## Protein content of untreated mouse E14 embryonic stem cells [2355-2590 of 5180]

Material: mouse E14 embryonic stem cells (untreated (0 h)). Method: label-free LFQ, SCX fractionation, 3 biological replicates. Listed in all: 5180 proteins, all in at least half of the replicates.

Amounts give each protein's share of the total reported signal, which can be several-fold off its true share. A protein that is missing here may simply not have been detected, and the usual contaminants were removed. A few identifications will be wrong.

* Osbpl11 Oxysterol-binding protein-related protein 11; 27 ppm
* Mtpap Poly(A) RNA polymerase, mitochondrial; 27 ppm
* Chchd10 Coiled-coil-helix-coiled-coil-helix domain containing 10; 27 ppm
* Atl2 Atlastin-2; 27 ppm
* Hexim1 Protein HEXIM1; 27 ppm
* Slc39a10 Zinc transporter ZIP10; 27 ppm
* Capns1 Calpain small subunit 1; 27 ppm
* Trmt1 tRNA (guanine(26)-N(2))-dimethyltransferase; 27 ppm
* Aim2 Interferon-inducible protein AIM2; 27 ppm
* Pgm3 Phosphoacetylglucosamine mutase; 27 ppm
* Taf10 Transcription initiation factor TFIID subunit 10; 27 ppm
* Tbcd Tubulin-specific chaperone D; 27 ppm
* Mtor Serine/threonine-protein kinase mTOR; 27 ppm
* Nif3l1 NIF3-like protein 1; 27 ppm
* Tbcc Tubulin-specific chaperone C; 27 ppm
* Setd3 Actin-histidine N-methyltransferase; 27 ppm
* Srp19 Signal recognition particle 19 kDa protein; 27 ppm
* Tmtc3 Protein O-mannosyl-transferase TMTC3; 27 ppm
* Stag2 Cohesin subunit SA-2; 27 ppm
* Dhx33 ATP-dependent RNA helicase DHX33; 26 ppm
* Vwa5a von Willebrand factor A domain-containing protein 5A; 26 ppm
* Srfbp1 Serum response factor-binding protein 1; 26 ppm
* Scrib Protein scribble homolog; 26 ppm
* Bdh1 D-beta-hydroxybutyrate dehydrogenase, mitochondrial; 26 ppm
* Pmvk Phosphomevalonate kinase; 26 ppm
* Ndufa6 NADH dehydrogenase [ubiquinone] 1 alpha subcomplex subunit 6; 26 ppm
* Trip10 Cdc42-interacting protein 4; 26 ppm
* Rnf113a2 Ring finger protein 113A2; 26 ppm
* Brox BRO1 domain-containing protein BROX; 26 ppm
* Wdtc1 WD and tetratricopeptide repeats protein 1; 26 ppm
* Ndufa2 NADH dehydrogenase [ubiquinone] 1 alpha subcomplex subunit 2; 26 ppm
* Nup43 Nucleoporin Nup43; 26 ppm
* Acad9 Complex I assembly factor ACAD9, mitochondrial; 26 ppm
* Ncoa5 Nuclear receptor coactivator 5; 26 ppm
* Hmgcl Hydroxymethylglutaryl-CoA lyase, mitochondrial; 26 ppm
* Snap29 Synaptosomal-associated protein 29; 26 ppm
* Chlsn Cholesin; 26 ppm
* Eps8 Epidermal growth factor receptor kinase substrate 8; 26 ppm
* Arl2 ADP-ribosylation factor-like protein 2; 26 ppm
* Ap1m1 AP-1 complex subunit mu-1; 26 ppm
* Zwilch Protein zwilch homolog; 26 ppm
* Chchd5 Coiled-coil-helix-coiled-coil-helix domain-containing protein 5; 26 ppm
* Rabggta Geranylgeranyl transferase type-2 subunit alpha; 26 ppm
* Mccc1 Methylcrotonoyl-CoA carboxylase subunit alpha, mitochondrial; 26 ppm
* Cdkn2aip CDKN2A-interacting protein; 26 ppm
* Lman1 Protein ERGIC-53; 26 ppm
* Pdxdc1 Pyridoxal-dependent decarboxylase domain-containing protein 1; 26 ppm
* Rheb GTP-binding protein Rheb; 26 ppm
* Ndufa13 NADH dehydrogenase [ubiquinone] 1 alpha subcomplex subunit 13; 26 ppm
* Znf296 Zinc finger protein 296; 26 ppm
* Slx9 Ribosome biogenesis protein SLX9 homolog; 26 ppm
* Polr2i DNA-directed RNA polymerase II subunit RPB9; 26 ppm
* Mark2 Serine/threonine-protein kinase MARK2; 26 ppm
* Ube2v1 Ubiquitin-conjugating enzyme E2 variant 1; 26 ppm
* Helz Probable helicase with zinc finger domain; 26 ppm
* Ubxn4 UBX domain-containing protein 4; 26 ppm
* Mcam Cell surface glycoprotein MUC18; 26 ppm
* Txnip Thioredoxin-interacting protein; 26 ppm
* Map2k4 Dual specificity mitogen-activated protein kinase kinase 4; 26 ppm
* Fbxo15 F-box only protein 15; 25 ppm
* Cnot8 CCR4-NOT transcription complex subunit 8; 25 ppm
* Dgcr8 Microprocessor complex subunit DGCR8; 25 ppm
* Pecr Peroxisomal trans-2-enoyl-CoA reductase; 25 ppm
* Mrps31 Small ribosomal subunit protein mS31; 25 ppm
* Shroom2 Protein Shroom2; 25 ppm
* Grn Progranulin; 25 ppm
* Arfgap1 ADP-ribosylation factor GTPase-activating protein 1; 25 ppm
* Zc3h18 Zinc finger CCCH domain-containing protein 18; 25 ppm
* Exoc4 Exocyst complex component 4; 25 ppm
* Nelfb Negative elongation factor B; 25 ppm
* Mrpl22 Large ribosomal subunit protein uL22m; 25 ppm
* Pycr1 Pyrroline-5-carboxylate reductase 1, mitochondrial; 25 ppm
* Mrps30 Large ribosomal subunit protein mL65; 25 ppm
* Ak6 Adenylate kinase isoenzyme 6; 25 ppm
* Golga3 Golgin subfamily A member 3; 25 ppm
* Lsm12 Protein LSM12; 25 ppm
* Adprs ADP-ribosylhydrolase ARH3; 25 ppm
* Fbxo30 F-box only protein 30; 25 ppm
* Cox7a2l Cytochrome c oxidase subunit 7A2-like, mitochondrial; 25 ppm
* Armc1 Armadillo repeat-containing protein 1; 25 ppm
* Eno3 Beta-enolase; 25 ppm
* Nup160 Nuclear pore complex protein Nup160; 25 ppm
* Rad23a UV excision repair protein RAD23 homolog A; 25 ppm
* Tmed9 Transmembrane emp24 domain-containing protein 9; 25 ppm
* Cotl1 Coactosin-like protein; 25 ppm
* Gmppb Mannose-1-phosphate guanylyltransferase catalytic subunit beta; 25 ppm
* Ppif Peptidyl-prolyl cis-trans isomerase F, mitochondrial; 25 ppm
* Ptp4a2 Protein tyrosine phosphatase type IVA 2; 25 ppm
* Foxp4 Forkhead box protein P4; 25 ppm
* Abi1 Abl interactor 1; 25 ppm
* Haus7 HAUS augmin-like complex subunit 7; 24 ppm
* Ccz1 Vacuolar fusion protein CCZ1 homolog; 24 ppm
* Mcat Malonyl-CoA-acyl carrier protein transacylase, mitochondrial; 24 ppm
* Bcas3 BCAS3 microtubule associated cell migration factor; 24 ppm
* Ints1 Integrator complex subunit 1; 24 ppm
* Lias Lipoyl synthase, mitochondrial; 24 ppm
* Pias4 E3 SUMO-protein ligase PIAS4; 24 ppm
* Smg8 Nonsense-mediated mRNA decay factor SMG8; 24 ppm
* Arpc5l Actin-related protein 2/3 complex subunit 5-like protein; 24 ppm
* Urb2 URB2 ribosome biogenesis 2 homolog (S. cerevisiae); 24 ppm
* Cdca5 Sororin; 24 ppm
* Znf512 Zinc finger protein 512; 24 ppm
* Kri1 Protein KRI1 homolog; 24 ppm
* Haus5 HAUS augmin-like complex subunit 5; 24 ppm
* Slu7 Pre-mRNA-splicing factor SLU7; 24 ppm
* Pikfyve 1-phosphatidylinositol 3-phosphate 5-kinase; 24 ppm
* Bub1 Mitotic checkpoint serine/threonine-protein kinase BUB1; 24 ppm
* Herc2 E3 ubiquitin-protein ligase HERC2; 24 ppm
* Mrpl20 Large ribosomal subunit protein bL20m; 24 ppm
* Brca1 Breast cancer type 1 susceptibility protein homolog; 24 ppm
* Nom1 Nucleolar MIF4G domain-containing protein 1; 24 ppm
* Smc5 Structural maintenance of chromosomes protein 5; 24 ppm
* Gls Glutaminase kidney isoform, mitochondrial; 24 ppm
* Mrps33 Small ribosomal subunit protein mS33; 24 ppm
* Nucb1 Nucleobindin-1; 24 ppm
* Pcf11 Pre-mRNA cleavage complex 2 protein Pcf11; 24 ppm
* Vps29 Vacuolar protein sorting-associated protein 29; 24 ppm
* Strn4 Striatin-4; 24 ppm
* Cnpy3 Protein canopy homolog 3; 24 ppm
* Acot13 Acyl-coenzyme A thioesterase 13; 24 ppm
* Dctd Deoxycytidylate deaminase; 24 ppm
* Ndufaf2 NADH dehydrogenase [ubiquinone] 1 alpha subcomplex assembly factor 2; 24 ppm
* Myo1e Unconventional myosin-Ie; 24 ppm
* Selenof Selenoprotein F; 24 ppm
* Lsm6 U6 snRNA-associated Sm-like protein LSm6; 24 ppm
* Asph Aspartyl/asparaginyl beta-hydroxylase; 24 ppm
* Washc1 WASH complex subunit 1; 24 ppm
* Cltb Clathrin light chain B; 24 ppm
* Zfp217 Zinc finger protein 217; 24 ppm
* Aurkb Aurora kinase B; 24 ppm
* Exosc1 Exosome complex component CSL4; 24 ppm
* Hspbp1 Hsp70-binding protein 1; 24 ppm
* Camsap3 Calmodulin-regulated spectrin-associated protein 3; 24 ppm
* Phf23 PHD finger protein 23; 24 ppm
* Dis3l DIS3-like exonuclease 1; 24 ppm
* Fignl1 Fidgetin-like protein 1; 23 ppm
* Hdac2 Histone deacetylase 2; 23 ppm
* Flnc Filamin-C; 23 ppm
* Eps15 Epidermal growth factor receptor substrate 15; 23 ppm
* Jmjd6 Bifunctional arginine demethylase and lysyl-hydroxylase JMJD6; 23 ppm
* Polr3d DNA-directed RNA polymerase III subunit RPC4; 23 ppm
* Clgn Calmegin; 23 ppm
* Thoc7 THO complex subunit 7 homolog; 23 ppm
* Mrpl44 Large ribosomal subunit protein mL44; 23 ppm
* Ddx50 ATP-dependent RNA helicase DDX50; 23 ppm
* Elp2 Elongator complex protein 2; 23 ppm
* Spen Msx2-interacting protein; 23 ppm
* Dhrs7b Dehydrogenase/reductase SDR family member 7B; 23 ppm
* Fcf1 rRNA-processing protein FCF1 homolog; 23 ppm
* Mrpl27 Large ribosomal subunit protein bL27m; 23 ppm
* Tprkb EKC/KEOPS complex subunit Tprkb; 23 ppm
* Nkrf NF-kappa-B-repressing factor; 23 ppm
* Amd1/Amd2 S-adenosylmethionine decarboxylase proenzyme 1; 23 ppm
* Ehmt1 Histone-lysine N-methyltransferase EHMT1; 23 ppm
* Plcd1 1-phosphatidylinositol 4,5-bisphosphate phosphodiesterase delta-1; 23 ppm
* Prkdc DNA-dependent protein kinase catalytic subunit; 23 ppm
* Dclk2 Serine/threonine-protein kinase DCLK2; 23 ppm
* R3hdm1 R3H domain containing 1; 23 ppm
* Coro1b Coronin-1B; 23 ppm
* Epop Elongin BC and Polycomb repressive complex 2-associated protein; 23 ppm
* Mia3 Transport and Golgi organization protein 1 homolog; 23 ppm
* Kti12 Protein KTI12 homolog; 23 ppm
* Plcg1 1-phosphatidylinositol 4,5-bisphosphate phosphodiesterase gamma-1; 23 ppm
* Ric8a Chaperone Ric-8A; 23 ppm
* Ubl4a Ubiquitin-like protein 4A; 23 ppm
* Gnb2 Guanine nucleotide-binding protein G(I)/G(S)/G(T) subunit beta-2; 23 ppm
* Cdc20 Cell division cycle protein 20 homolog; 23 ppm
* Otud6b Deubiquitinase OTUD6B; 23 ppm
* Nsmce2 E3 SUMO-protein ligase NSE2; 23 ppm
* Nt5dc1 5'-nucleotidase domain-containing protein 1; 23 ppm
* Ublcp1 Ubiquitin-like domain-containing CTD phosphatase 1; 23 ppm
* Chd1l Chromodomain-helicase-DNA-binding protein 1-like; 23 ppm
* Lman2 Vesicular integral-membrane protein VIP36; 23 ppm
* Fnbp4 Formin-binding protein 4; 23 ppm
* Thoc5 THO complex subunit 5 homolog; 23 ppm
* Abt1 Activator of basal transcription 1; 23 ppm
* Ctsb Cathepsin B; 23 ppm
* Smad4 Mothers against decapentaplegic homolog 4; 23 ppm
* Dcaf7 DDB1- and CUL4-associated factor 7; 23 ppm
* Dars2 Aspartate--tRNA ligase, mitochondrial; 23 ppm
* Rpp40 Ribonuclease P protein subunit p40; 22 ppm
* Qtrt1 Queuine tRNA-ribosyltransferase catalytic subunit 1; 22 ppm
* Atp2b1 Plasma membrane calcium-transporting ATPase 1; 22 ppm
* Cwf19l2 CWF19-like protein 2; 22 ppm
* Nudt2 Bis(5'-nucleosyl)-tetraphosphatase [asymmetrical]; 22 ppm
* Zc3h7b Zinc finger CCCH type containing 7B; 22 ppm
* Ilk Scaffold protein ILK; 22 ppm
* Dnajc10 DnaJ homolog subfamily C member 10; 22 ppm
* Wdr48 WD repeat-containing protein 48; 22 ppm
* Nup58 Nucleoporin p58/p45; 22 ppm
* Triml2 Tripartite motif family-like 2; 22 ppm
* Taf6 Transcription initiation factor TFIID subunit 6; 22 ppm
* Nubp1 Cytosolic Fe-S cluster assembly factor NUBP1; 22 ppm
* Rngtt mRNA-capping enzyme; 22 ppm
* Hk1 Hexokinase-1; 22 ppm
* Hjurp Holliday junction recognition protein; 22 ppm
* Ate1 Arginyl-tRNA--protein transferase 1; 22 ppm
* Stxbp2 Syntaxin-binding protein 2; 22 ppm
* Rbm5 RNA-binding protein 5; 22 ppm
* Smc6 Structural maintenance of chromosomes protein 6; 22 ppm
* Cog3 Conserved oligomeric Golgi complex subunit 3; 22 ppm
* Zbtb11 Zinc finger and BTB domain-containing protein 11; 22 ppm
* Ndufs7 NADH dehydrogenase [ubiquinone] iron-sulfur protein 7, mitochondrial; 22 ppm
* Tex30 Testis-expressed protein 30; 22 ppm
* Pipox Peroxisomal sarcosine oxidase; 22 ppm
* Tars2 Threonine--tRNA ligase, mitochondrial; 22 ppm
* Eri1 3'-5' exoribonuclease 1; 22 ppm
* Yy1 Transcriptional repressor protein YY1; 22 ppm
* Fbxo22 F-box only protein 22; 22 ppm
* Kmt2d Histone-lysine N-methyltransferase 2D; 22 ppm
* IntS13 Integrator complex subunit 13; 22 ppm
* Marcks Myristoylated alanine-rich C-kinase substrate; 22 ppm
* Ccdc6 Coiled-coil domain-containing protein 6; 22 ppm
* Cgn Cingulin; 22 ppm
* Gbf1 Golgi-specific brefeldin A-resistance guanine nucleotide exchange factor 1; 22 ppm
* Haus6 HAUS augmin-like complex, subunit 6; 22 ppm
* Clpb Mitochondrial disaggregase; 22 ppm
* Dohh Deoxyhypusine hydroxylase; 22 ppm
* Ero1a ERO1-like protein alpha; 22 ppm
* Tcf20 Transcription factor 20; 22 ppm
* Dcakd Dephospho-CoA kinase domain-containing protein; 22 ppm
* Med25 Mediator of RNA polymerase II transcription subunit 25; 22 ppm
* Pdlim7 PDZ and LIM domain protein 7; 22 ppm
* Tmem209 Transmembrane protein 209; 22 ppm
* Ercc3 General transcription and DNA repair factor IIH helicase/translocase subunit XPB; 22 ppm
* Mrps26 Small ribosomal subunit protein mS26; 22 ppm
* Ino80 Chromatin-remodeling ATPase INO80; 22 ppm
* Preb Guanine nucleotide-exchange factor SEC12; 22 ppm
* Brd9 Bromodomain-containing protein 9; 22 ppm
* Cbl E3 ubiquitin-protein ligase CBL; 22 ppm
* Q3U6N9 UPF0488 protein C8orf33 homolog; 22 ppm
* Mcm3ap Germinal-center associated nuclear protein; 22 ppm
* Tomm6 Mitochondrial import receptor subunit TOM6 homolog; 22 ppm
* Aldh6a1 Methylmalonate-semialdehyde/malonate-semialdehyde dehydrogenase [acylating], mitochondrial; 22 ppm
* Setd1a Histone-lysine N-methyltransferase SETD1A; 22 ppm
* Acadsb Short/branched chain specific acyl-CoA dehydrogenase, mitochondrial; 22 ppm